pacsin2 Protein kinase C and casein kinase substrate in neurons 2 in Danio rerio

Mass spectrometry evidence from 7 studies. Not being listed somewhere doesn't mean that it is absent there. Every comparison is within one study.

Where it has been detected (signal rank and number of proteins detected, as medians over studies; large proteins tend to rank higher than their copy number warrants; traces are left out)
sperm  #560 of 4700 (1 study)
atrium  #1500 of 5300 (1 study)
ventricle  #1700 of 5000 (1 study)
larval trunk  #2000 of 5700 (1 study)
liver  #2600 of 5200 (1 study)
eye  #1900 of 2700 (1 study)
PAC2 cells  #3800 of 6400 (1 study)

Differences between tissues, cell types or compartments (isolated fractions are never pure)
lens of adult wild-type AB zebrafish; lens nucleus vs lens cortex: 2-fold higher (n=3)